Bifunctional purine biosynthesis protein PurH (purH), Rhizobium favelukesii

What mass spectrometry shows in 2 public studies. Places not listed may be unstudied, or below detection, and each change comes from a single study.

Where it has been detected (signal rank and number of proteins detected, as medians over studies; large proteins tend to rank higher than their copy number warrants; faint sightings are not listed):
cultured cells | no. 390 of 3300 (1 study)

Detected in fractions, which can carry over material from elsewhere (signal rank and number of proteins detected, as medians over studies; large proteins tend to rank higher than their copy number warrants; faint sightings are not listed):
cultured cells, membranes | no. 96 of 2800 (1 study)
cultured cells, cytosol | no. 160 of 1800 (1 study)